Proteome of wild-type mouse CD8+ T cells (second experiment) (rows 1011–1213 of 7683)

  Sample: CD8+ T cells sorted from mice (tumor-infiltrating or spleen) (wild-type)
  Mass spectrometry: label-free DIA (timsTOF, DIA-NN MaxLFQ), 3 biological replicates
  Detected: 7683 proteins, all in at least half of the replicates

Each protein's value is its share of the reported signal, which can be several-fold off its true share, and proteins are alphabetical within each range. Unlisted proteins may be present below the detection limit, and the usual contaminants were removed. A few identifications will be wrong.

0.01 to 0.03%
gene name,description
Actr1a,Alpha-centractin
Actr1b,Beta-centractin
Adss2,Adenylosuccinate synthetase isozyme 2
Ago2,Protein argonaute-2
Aif1,Allograft inflammatory factor 1
Akap8,A-kinase anchor protein 8
Aldh3a1,"Aldehyde dehydrogenase, dimeric NADP-preferring"
Anpep,Aminopeptidase N
Anxa11,Annexin A11
Ap1m1,AP-1 complex subunit mu-1
Ap2s1,AP-2 complex subunit sigma
Atp2b1,Plasma membrane calcium-transporting ATPase 1
Atp5mk,"ATP synthase F(0) complex subunit k, mitochondrial"
Atp6v1c1,V-type proton ATPase subunit C 1
Atp6v1h,V-type proton ATPase subunit H
Atrx,Transcriptional regulator ATRX
Bax,Apoptosis regulator BAX
Blmh,Bleomycin hydrolase
Bpnt1,"3'(2'),5'-bisphosphate nucleotidase 1"
Bzw2,eIF5-mimic protein 1
C1qa,Complement C1q subcomponent subunit A
Cad,Multifunctional protein CAD
Camk2d,Calcium/calmodulin-dependent protein kinase type II subunit delta
Capns1,Calpain small subunit 1
Casp3,Caspase-3
Cbfb,Core-binding factor subunit beta
Ccdc124,Coiled-coil domain-containing protein 124
Ccdc25,Coiled-coil domain-containing protein 25
Cdk1,Cyclin-dependent kinase 1
Chd4,Chromodomain-helicase-DNA-binding protein 4
Cisd2,CDGSH iron-sulfur domain-containing protein 2
Cmas,N-acylneuraminate cytidylyltransferase
Cnpy2,Protein canopy homolog 2
Col6a1,Collagen alpha-1(VI) chain
Comt,Catechol O-methyltransferase
Copg1,Coatomer subunit gamma-1
Cops3,COP9 signalosome complex subunit 3
Cpsf6,Cleavage and polyadenylation specificity factor subunit 6
Ctbs,Di-N-acetylchitobiase
Cwf19l2,CWF19-like protein 2
Dad1,Dolichyl-diphosphooligosaccharide--protein glycosyltransferase subunit DAD1
Dctn2,Dynactin subunit 2
Ddah2,Putative hydrolase DDAH2
Ddx1,ATP-dependent RNA helicase DDX1
Ddx46,Probable ATP-dependent RNA helicase DDX46
Ddx50,ATP-dependent RNA helicase DDX50
Decr1,"2,4-dienoyl-CoA reductase [(3E)-enoyl-CoA-producing], mitochondrial"
Dis3,Exosome complex exonuclease RRP44
Dnm1l,Dynamin-1-like protein
Dnttip2,Deoxynucleotidyltransferase terminal-interacting protein 2
Dock2,Dedicator of cytokinesis protein 2
Dync1li1,Cytoplasmic dynein 1 light intermediate chain 1
Ebp,"3-beta-hydroxysteroid-Delta(8),Delta(7)-isomerase"
Eif2a,Eukaryotic translation initiation factor 2A
Eif2s2,Eukaryotic translation initiation factor 2 subunit 2
Eif3a,Eukaryotic translation initiation factor 3 subunit A
Eif4g2,Eukaryotic translation initiation factor 4 gamma 2
Eprs1,Bifunctional glutamate/proline--tRNA ligase
Erap1,Endoplasmic reticulum aminopeptidase 1
Ero1a,ERO1-like protein alpha
Evl,Ena/VASP-like protein
Gbp2,Guanylate-binding protein 2
Gcn1,Stalled ribosome sensor GCN1
Glb1,Beta-galactosidase
Glipr2,Golgi-associated plant pathogenesis-related protein 1
Glod4,Glyoxalase domain-containing protein 4
Gmps,GMP synthase [glutamine-hydrolyzing]
Gps1,COP9 signalosome complex subunit 1
Gpx4,Phospholipid hydroperoxide glutathione peroxidase GPX4
Gtf3c5,General transcription factor 3C polypeptide 5
H2-Q4,"Histocompatibility 2, Q region locus 4"
Hadh,"Hydroxyacyl-coenzyme A dehydrogenase, mitochondrial"
Hmox2,Heme oxygenase 2
Hpcal1,Hippocalcin-like protein 1
Hsd17b11,Estradiol 17-beta-dehydrogenase 11
Ide,Insulin-degrading enzyme
Ifi204,Interferon-activable protein 204
Ifitm3,Interferon-induced transmembrane protein 3
Ilf3,Interleukin enhancer-binding factor 3
Ilvbl,2-hydroxyacyl-CoA lyase 2
Ipo7,Importin-7
Itpa,Inosine triphosphate pyrophosphatase
Kif5b,Kinesin-1 heavy chain
Lpcat2,Lysophosphatidylcholine acyltransferase 2
Lrrc40,Leucine-rich repeat-containing protein 40
Lsm4,U6 snRNA-associated Sm-like protein LSm4
Man2b1,Lysosomal alpha-mannosidase
Map2k3,Dual specificity mitogen-activated protein kinase kinase 3
Map3k2,Mitogen-activated protein kinase kinase kinase 2
Mat2a,S-adenosylmethionine synthase isoform type-2
Mcm2,DNA replication licensing factor MCM2
Mcm3,DNA replication licensing factor MCM3
Mcm5,DNA replication licensing factor MCM5
Mcm6,DNA replication licensing factor MCM6
Mesd,LRP chaperone MESD
Mgl2,Macrophage galactose N-acetyl-galactosamine specific lectin 2
Mogs,Mannosyl-oligosaccharide glucosidase
Msh2,DNA mismatch repair protein Msh2
Mta2,Metastasis-associated protein MTA2
Mtdh,Protein LYRIC
Myo1e,Unconventional myosin-Ie
Myo9b,Unconventional myosin-IXb
Naxd,ATP-dependent (S)-NAD(P)H-hydrate dehydratase
Ncf1,Neutrophil cytosol factor 1
Nckap1l,Nck-associated protein 1-like
Ncln,BOS complex subunit NCLN
Ndufa10,"NADH dehydrogenase [ubiquinone] 1 alpha subcomplex subunit 10, mitochondrial"
Ndufa6,NADH dehydrogenase [ubiquinone] 1 alpha subcomplex subunit 6
Ndufb6,NADH dehydrogenase [ubiquinone] 1 beta subcomplex subunit 6
Ndufb9,NADH dehydrogenase [ubiquinone] 1 beta subcomplex subunit 9
Ndufs1,"NADH-ubiquinone oxidoreductase 75 kDa subunit, mitochondrial"
Ndufs4,"NADH dehydrogenase [ubiquinone] iron-sulfur protein 4, mitochondrial"
Ndufv2,"NADH dehydrogenase [ubiquinone] flavoprotein 2, mitochondrial"
Nedd4,E3 ubiquitin-protein ligase NEDD4
Nherf1,Na(+)/H(+) exchange regulatory cofactor NHE-RF1
Nhp2,H/ACA ribonucleoprotein complex subunit 2
Nolc1,Nucleolar and coiled-body phosphoprotein 1
Numa1,Nuclear mitotic apparatus protein 1
Nup155,Nuclear pore complex protein Nup155
Oxsr1,Serine/threonine-protein kinase OSR1
Pck2,"Phosphoenolpyruvate carboxykinase [GTP], mitochondrial"
Pcmt1,Protein-L-isoaspartate(D-aspartate) O-methyltransferase
Pcnp,PEST proteolytic signal-containing nuclear protein
Pdha1,"Pyruvate dehydrogenase E1 component subunit alpha, somatic form, mitochondrial"
Pdlim1,PDZ and LIM domain protein 1
Pfas,Phosphoribosylformylglycinamidine synthase
Phf5a,PHD finger-like domain-containing protein 5A
Phpt1,14 kDa phosphohistidine phosphatase
Pitrm1,"Presequence protease, mitochondrial"
Plaa,Phospholipase A-2-activating protein
Plek,Pleckstrin
Plpbp,Pyridoxal phosphate homeostasis protein
Pnpt1,"Polyribonucleotide nucleotidyltransferase 1, mitochondrial"
Ppil1,Peptidyl-prolyl cis-trans isomerase-like 1
Ppp2r2a,Serine/threonine-protein phosphatase 2A 55 kDa regulatory subunit B alpha isoform
Prex1,"Phosphatidylinositol 3,4,5-trisphosphate-dependent Rac exchanger 1 protein"
Psat1,Phosphoserine aminotransferase
Psmb10,Proteasome subunit beta type-10
Psmb7,Proteasome subunit beta type-7
Psmb8,Proteasome subunit beta type-8
Psmc4,26S proteasome regulatory subunit 6B
Psmd1,26S proteasome non-ATPase regulatory subunit 1
Psmd4,26S proteasome non-ATPase regulatory subunit 4
Psmd8,26S proteasome non-ATPase regulatory subunit 8
Ptpa,Serine/threonine-protein phosphatase 2A activator
Pycr2,Pyrroline-5-carboxylate reductase 2
Pyhin1,Pyrin and HIN domain-containing protein 1
Rab8b,Ras-related protein Rab-8B
Raly,RNA-binding protein Raly
Rap1a,Ras-related protein Rap-1A
Rap2c,Ras-related protein Rap-2c
Rbm10,RNA-binding protein 10
Rbm14,RNA-binding protein 14
Rps6ka1,Ribosomal protein S6 kinase alpha-1
Rragc,Ras-related GTP-binding protein C
Scamp2,Secretory carrier-associated membrane protein 2
Serpinb1a,Leukocyte elastase inhibitor A
Serpinh1,Serpin H1
Sh3gl1,Endophilin-A2
Sh3kbp1,SH3 domain-containing kinase-binding protein 1
Sh3pxd2b,SH3 and PX domain-containing protein 2B
Skic2,Superkiller complex protein 2
Snrnp200,U5 small nuclear ribonucleoprotein 200 kDa helicase
Snrpa,U1 small nuclear ribonucleoprotein A
Snrpa1,U2 small nuclear ribonucleoprotein A'
Sntb2,Beta-2-syntrophin
Spr,Sepiapterin reductase
Sptbn1,"Spectrin beta chain, non-erythrocytic 1"
Stab1,Stabilin-1
Sucla2,"Succinate--CoA ligase [ADP-forming] subunit beta, mitochondrial"
Suclg2,"Succinate--CoA ligase [GDP-forming] subunit beta, mitochondrial"
Sun2,SUN domain-containing protein 2
Supt16h,FACT complex subunit SPT16
Tbcb,Tubulin-folding cofactor B
Tcea1,Transcription elongation factor A protein 1
Tcirg1,V-type proton ATPase subunit a
Tcof1,Treacle protein
Tex264,Testis-expressed protein 264 homolog
Tf,Serotransferrin
Timeless,Protein timeless homolog
Tmed7,Transmembrane emp24 domain-containing protein 7
Tmx1,Thioredoxin-related transmembrane protein 1
Tnpo1,Transportin-1
Tra2a,Transformer-2 protein homolog alpha
Twf2,Twinfilin-2
Txnl1,Thioredoxin-like protein 1
Txnrd1,"Thioredoxin reductase 1, cytoplasmic"
Uba6,Ubiquitin-like modifier-activating enzyme 6
Ube2m,NEDD8-conjugating enzyme Ubc12
Ube2v1,Ubiquitin-conjugating enzyme E2 variant 1
Ubtf,Nucleolar transcription factor 1
Uchl5,Ubiquitin carboxyl-terminal hydrolase isozyme L5
Ugdh,UDP-glucose 6-dehydrogenase
Upf1,Regulator of nonsense transcripts 1
Uqcrb,Cytochrome b-c1 complex subunit 7
Uqcrq,Cytochrome b-c1 complex subunit 8
Usp25,Ubiquitin carboxyl-terminal hydrolase 25
Vps18,Vacuolar protein sorting-associated protein 18 homolog
Vps4b,Vacuolar protein sorting-associated protein 4B
Was,Actin nucleation-promoting factor WAS
Yars1,"Tyrosine--tRNA ligase, cytoplasmic"
Ykt6,Synaptobrevin homolog YKT6
Znf532,Zinc finger protein 532